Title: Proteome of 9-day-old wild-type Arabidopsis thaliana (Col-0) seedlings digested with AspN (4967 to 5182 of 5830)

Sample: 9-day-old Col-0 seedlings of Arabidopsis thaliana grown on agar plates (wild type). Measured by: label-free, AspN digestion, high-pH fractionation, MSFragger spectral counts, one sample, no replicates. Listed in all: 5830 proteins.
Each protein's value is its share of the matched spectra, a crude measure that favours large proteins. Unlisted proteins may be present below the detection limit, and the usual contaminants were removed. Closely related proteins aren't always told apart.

PGL3 (6-phosphogluconolactonase 3, chloroplastic): 25 ppm; ARR10 (Two-component response regulator ARR10): 25 ppm; At5g45920 (GDSL esterase/lipase At5g45920): 25 ppm; rpoC2 (DNA-directed RNA polymerase subunit beta''): 25 ppm; KN (Syntaxin-related protein KNOLLE): 25 ppm; NBS1 (Nibrin homolog): 25 ppm; MED14 (Mediator of RNA polymerase II transcription subunit 14): 25 ppm; At3g13230 (At3g13230): 25 ppm; At4g09750 (NAD(P)-binding Rossmann-fold superfamily protein): 25 ppm; OPT7 (Oligopeptide transporter 7): 25 ppm; TMN2 (Transmembrane 9 superfamily member 2): 25 ppm; AIPP2 (ASI1-immunoprecipitated protein 2): 25 ppm.
CYP77A5P (cytochrome P450, family 77, subfamily A, polypeptide 5 pseudogene): 25 ppm; PER55 (Peroxidase 55): 25 ppm; SBT2.3 (Subtilisin-like protease SBT2.3): 25 ppm; BIK1 (Serine/threonine-protein kinase BIK1): 25 ppm; At5g38360 (Uncharacterized protein At5g38360): 25 ppm; SCL33 (Serine/arginine-rich SC35-like splicing factor SCL33): 25 ppm; TRAF1B (TNF receptor-associated factor homolog 1b): 25 ppm; At2g46260 (BTB/POZ domain-containing protein At2g46260): 25 ppm; GSTZ1 (Glutathione S-transferase Z1): 25 ppm; SCAMP3 (Secretory carrier-associated membrane protein 3): 25 ppm; OZ2 (Organelle Zinc finger 2, slow embryo development1): 25 ppm; NCER1 (Neutral ceramidase 1): 25 ppm.
At5g64830 (Programmed cell death protein 2 C-terminal domain-containing protein): 25 ppm; MOCS3 (Adenylyltransferase and sulfurtransferase MOCS3): 25 ppm; U2AF35B (Splicing factor U2af small subunit B): 25 ppm; At2g42975 ((thale cress) hypothetical protein): 25 ppm; RH25 (DEAD-box ATP-dependent RNA helicase 25): 25 ppm; At5g05710 (PH domain-containing protein): 25 ppm; IDH5 (Isocitrate dehydrogenase [NAD] catalytic subunit 5, mitochondrial): 25 ppm; EB1A (Microtubule-associated protein RP/EB family member 1A): 25 ppm; XTH8 (Probable xyloglucan endotransglucosylase/hydrolase protein 8): 25 ppm; AUG1 (AUGMIN subunit 1): 25 ppm; RAP (RAP domain-containing protein, chloroplastic): 25 ppm; APT2 (Adenine phosphoribosyltransferase 2): 25 ppm.
FC1 (Ferrochelatase-1, chloroplastic/mitochondrial): 25 ppm; SD129 (G-type lectin S-receptor-like serine/threonine-protein kinase SD1-29): 25 ppm; At1g77260 (Probable methyltransferase PMT10): 25 ppm; At2g41040 (Uncharacterized methyltransferase At2g41040, chloroplastic): 25 ppm; UGT80B1 (Sterol 3-beta-glucosyltransferase UGT80B1): 25 ppm; CLPX3 (CLP protease regulatory subunit CLPX3, mitochondrial): 25 ppm; ATOBGM (Probable GTP-binding protein OBGM, mitochondrial): 25 ppm; AtSPEN2 (Arabidopsis thaliana Split Ends 2): 25 ppm; At1g03820 ((thale cress) hypothetical protein): 25 ppm; At4g29690 (At4g29690): 25 ppm; CM2 (Chorismate mutase 2): 25 ppm; At5g04520 (3-oxoacyl-[acyl-carrier-protein] synthase-like protein): 25 ppm.
POT13 (Potassium transporter 13): 25 ppm; CINV2 (Alkaline/neutral invertase CINV2): 25 ppm; At3g58660 ((thale cress) hypothetical protein): 25 ppm; TOPP8 (Serine/threonine-protein phosphatase PP1 isozyme 8): 25 ppm; At3g12760 (Defective in cullin neddylation protein): 25 ppm; CDKC-2 (Cyclin-dependent kinase C-2): 25 ppm; PCP-like (PORCUPINE LIKE, Sm protein E2): 25 ppm; At1g75150 (DNA ligase-like protein): 25 ppm; KIN14P (Kinesin-like protein KIN-14P): 25 ppm; ML1 (Protein MEI2-like 1): 25 ppm; FPGS2 (Folylpolyglutamate synthase): 25 ppm; At3g21810 (Zinc finger CCCH domain-containing protein 40): 25 ppm.
MyoB8: 25 ppm; CuAOalpha2 (Amine oxidase [copper-containing] alpha 2, peroxisomal): 25 ppm; NOT10: 25 ppm; At5g45950 (GDSL esterase/lipase At5g45950): 25 ppm; At4g34480 (Glucan endo-1,3-beta-glucosidase 7): 20 ppm; At4g38550 (Phospholipase-like protein (PEARLI 4) family protein): 20 ppm; At4g38690 ((thale cress) hypothetical protein): 20 ppm; AHL3 (AT-hook motif nuclear-localized protein 3): 20 ppm; At4g23420 (NAD(P)-binding Rossmann-fold superfamily protein): 20 ppm; At4g04940 (Transducin family protein / WD-40 repeat family protein): 20 ppm; ABC1 (Protein ABC transporter 1, mitochondrial): 20 ppm; CKB2 (Casein kinase II subunit beta-2): 20 ppm.
At4g04750 (Sugar transporter ERD6-like 14): 20 ppm; HDA6 (Histone deacetylase 6): 20 ppm; 4CLL2 (4-coumarate--CoA ligase-like 2): 20 ppm; MAS2 (MORPHOLOGY OF AGO1-52 SUPPRESSED2): 20 ppm; At2g46290 (Eukaryotic translation initiation factor 3 subunit I): 20 ppm; CIPK10 (CBL-interacting serine/threonine-protein kinase 10): 20 ppm; At1g13190 (F3F19.21 protein): 20 ppm; VHA-F (V-type proton ATPase subunit F): 20 ppm; DLD (D-lactate dehydrogenase [cytochrome], mitochondrial): 20 ppm; ANT (AP2-like ethylene-responsive transcription factor ANT): 20 ppm; EHD2 (EH domain-containing protein 2): 20 ppm; At1g31550 (GDSL esterase/lipase At1g31550): 20 ppm.
MRL7 (Thioredoxin-like fold domain-containing protein MRL7, chloroplastic): 20 ppm; At2g34357 (ARM repeat superfamily protein): 20 ppm; SRK2I (Serine/threonine-protein kinase SRK2I): 20 ppm; SK2 (Shikimate kinase 2, chloroplastic): 20 ppm; NUDT11 (Nudix hydrolase 11): 20 ppm; PER53 (Peroxidase 53): 20 ppm; BSK6 (Serine/threonine-protein kinase BSK6): 20 ppm; NLP1 (Protein NLP1): 20 ppm; At2g27660 (Cysteine/Histidine-rich C1 domain family protein): 20 ppm; PPD4 (PsbP domain-containing protein 4, chloroplastic): 20 ppm; At1g65270 (ER membrane protein complex subunit 10): 20 ppm; RFC2 (Replication factor C subunit 2): 20 ppm.
LAC6 (Laccase-6): 20 ppm; At1g29220 (Transcriptional regulator family protein): 20 ppm; At2g20050/At2g20040 (Protein phosphatase 2C and cyclic nucleotide-binding/kinase domain-containing protein): 20 ppm; TOM20-3 (Mitochondrial import receptor subunit TOM20-3): 20 ppm; GSTU24 (Glutathione S-transferase U24): 20 ppm; RABA1B (Ras-related protein RABA1b): 20 ppm; KIPK1 (Serine/threonine-protein kinase KIPK1): 20 ppm; CBP60C (Calmodulin-binding protein 60 C): 20 ppm; At4g25180 (At4g25180): 20 ppm; MKK4 (Mitogen-activated protein kinase kinase 4): 20 ppm; At1g48040 (Probable protein phosphatase 2C 13): 20 ppm; TBL45 (Protein trichome birefringence-like 45): 20 ppm.
At5g59250 (D-xylose-proton symporter-like 3, chloroplastic): 20 ppm; EFOP3 (EFR3 OF PLANT 3): 20 ppm; CKL13 (Casein kinase 1-like protein 13): 20 ppm; PI4KB1 (Phosphatidylinositol 4-kinase beta 1): 20 ppm; At5g63010 (Diphthine methyltransferase): 20 ppm; IRK (Probable LRR receptor-like serine/threonine-protein kinase IRK): 20 ppm; LPAT2 (1-acyl-sn-glycerol-3-phosphate acyltransferase 2): 20 ppm; At5g47970 (Aldolase-type TIM barrel family protein): 20 ppm; MEE9 (maternal effect embryo arrest 9): 20 ppm; ECI1 (Enoyl-CoA delta isomerase 1, peroxisomal): 20 ppm; ARD4 (Acireductone dioxygenase 4): 20 ppm; RPA1D (Replication protein A 70 kDa DNA-binding subunit D): 20 ppm.
At3g06620 (non-specific serine/threonine protein kinase): 20 ppm; At1g61670 (Lung seven transmembrane receptor family protein): 20 ppm; At5g06290 (2-Cys peroxiredoxin BAS1-like, chloroplastic): 20 ppm; ALDH6B2 (Methylmalonate-semialdehyde dehydrogenase [acylating], mitochondrial): 20 ppm; At2g28960 (Probable LRR receptor-like serine/threonine-protein kinase At2g28960): 20 ppm; At1g34750 (Probable protein phosphatase 2C 10): 20 ppm; At1g75560 (CCHC-type domain-containing protein): 20 ppm; DJ1F (DJ-1 protein homolog F): 20 ppm; At4g13360 (3-hydroxyisobutyryl-CoA hydrolase-like protein 3, mitochondrial): 20 ppm; PIRL3 (Plant intracellular Ras-group-related LRR protein 3): 20 ppm; PI4KA1 (Phosphatidylinositol 4-kinase alpha 1): 20 ppm; CDKD-2 (Cyclin-dependent kinase D-2): 20 ppm.
At3g55600 (At3g55600): 20 ppm; PIN7 (Auxin efflux carrier component 7): 20 ppm; SCL14 (Scarecrow-like protein 14): 20 ppm; FD1 (Ferredoxin-1, chloroplastic): 20 ppm; WRKY4 (Probable WRKY transcription factor 4): 20 ppm; PTAC2 (Pentatricopeptide repeat-containing protein At1g74850, chloroplastic): 20 ppm; At1g06240 (Uncharacterized protein At1g06240): 20 ppm; At5g57950 (PDZ domain-containing protein): 20 ppm; At5g53895 (Uncharacterized protein): 20 ppm; EXPA8 (Expansin-A8): 20 ppm; SAC3B (SAC3 family protein B): 20 ppm; LD (Homeobox protein LUMINIDEPENDENS): 20 ppm.
SD11 (G-type lectin S-receptor-like serine/threonine-protein kinase SD1-1): 20 ppm; TFCC (Tubulin-folding cofactor C): 20 ppm; PHB6 (Prohibitin-6, mitochondrial): 20 ppm; AAC1 (ADP,ATP carrier protein 1, mitochondrial): 20 ppm; HPR3 (Glyoxylate/hydroxypyruvate reductase HPR3): 20 ppm; GYRBC (DNA gyrase subunit B, chloroplastic): 20 ppm; RL2 (Protein RADIALIS-like 2): 20 ppm; ANN4 (Annexin D4): 20 ppm; ESD4 (Ubiquitin-like-specific protease ESD4): 20 ppm; At1g05910 (ATPase family AAA domain-containing protein At1g05910): 20 ppm; At5g37690 (GDSL esterase/lipase At5g37690): 20 ppm; At5g07140 (Protein kinase superfamily protein): 20 ppm.
At5g08440 (Transmembrane protein): 20 ppm; RID3 (Protein ROOT INITIATION DEFECTIVE 3): 20 ppm; PDC3 (Pyruvate decarboxylase 3): 20 ppm; TGA5 (Transcription factor TGA5): 20 ppm; SYP21 (Syntaxin-21): 20 ppm; At5g16040 (At5g16040): 20 ppm; BPL5: 20 ppm; At4g32920 (Uncharacterized protein AT4g32920): 20 ppm; LIP1P (Lipoyl synthase, chloroplastic): 20 ppm; At4g25070 (Caldesmon-like protein): 20 ppm; At4g08520 (Coatomer subunit zeta-3): 20 ppm; FDC1 (Ferredoxin C 1, chloroplastic): 20 ppm.
ASK8 (Shaggy-related protein kinase theta): 20 ppm; At3g61700 (Helicase with zinc finger protein): 20 ppm; At3g59040 (Pentatricopeptide repeat-containing protein At3g59040): 20 ppm; CRK40 (Cysteine-rich receptor-like protein kinase 40): 20 ppm; At3g27180 (At3g27180): 20 ppm; LSM1B (Sm-like protein LSM1B): 20 ppm; CKA1 (Casein kinase II subunit alpha-1): 20 ppm; KIN4C (Kinesin-like protein KIN-4C): 20 ppm; At3g26700 (non-specific serine/threonine protein kinase): 20 ppm; At2g40980 (At2g40980): 20 ppm; NIT2 (Nitrilase 2): 20 ppm; At2g23930 (Probable small nuclear ribonucleoprotein G): 20 ppm.
SUD1 (Probable E3 ubiquitin ligase SUD1): 20 ppm; ECT11 (evolutionarily conserved C-terminal region 11): 20 ppm; At5g22390 (FAF domain-containing protein): 20 ppm; CYP71B7 (Cytochrome P450 71B7): 20 ppm; DME (Transcriptional activator DEMETER): 20 ppm; XI-I (Myosin-15): 20 ppm; BHLH7 (Transcription factor bHLH7): 20 ppm; NPY3 (Phototropic-responsive NPH3 family protein NPY3): 20 ppm; FLS2 (LRR receptor-like serine/threonine-protein kinase FLS2): 20 ppm; EMB506 (Ankyrin repeat domain-containing protein EMB506, chloroplastic): 20 ppm; PARP2 (Poly [ADP-ribose] polymerase 2): 20 ppm; At3g60360 (Probable U3 small nucleolar RNA-associated protein 11): 20 ppm.
O3L4 (Protein OXIDATIVE STRESS 3 LIKE 4): 20 ppm; TBL16 (Protein trichome birefringence-like 16): 20 ppm; PDAT1 (Phospholipid:diacylglycerol acyltransferase 1): 20 ppm; ADA2A (Transcriptional adapter ADA2a): 20 ppm; LECRKS1 (L-type lectin-domain containing receptor kinase S.1): 20 ppm; At2g31350 (Hydroxyacylglutathione hydrolase 2, mitochondrial): 20 ppm; SCPL51 (Serine carboxypeptidase-like 51): 20 ppm; At2g23520 (Pyridoxal phosphate (PLP)-dependent transferases superfamily protein): 20 ppm; PP2A1 (Protein PHLOEM PROTEIN 2-LIKE A1): 20 ppm; HINT4 (Bifunctional adenosine 5'-phosphosulfate phosphorylase/adenylylsulfatase HINT4): 20 ppm; SDJ2 (SUVH1/3-interacting DNAJ domain-containing protein 2): 20 ppm; At1g30570 (Probable receptor-like protein kinase At1g30570): 20 ppm.
At1g63010 (SPX domain-containing membrane protein At1g63010): 20 ppm; RPL12C (Large ribosomal subunit protein uL11x): 20 ppm; DPBF3 (ABSCISIC ACID-INSENSITIVE 5-like protein 2): 20 ppm; At1g11820 (Glucan endo-1,3-beta-glucosidase 1): 20 ppm; At4g12580 (At4g12580): 20 ppm; At3g47670 (pectinesterase): 20 ppm; RDM1 (Protein RDM1): 20 ppm; At4g36945 (PI-PLC X domain-containing protein At5g67130): 20 ppm; MOS4 (Pre-mRNA-splicing factor SPF27 homolog): 20 ppm; SBT6.1 (Subtilisin-like protease SBT6.1): 20 ppm; CAT4 (Cationic amino acid transporter 4, vacuolar): 20 ppm; ARS1 (Protein ABA AND ROS SENSITIVE 1): 20 ppm.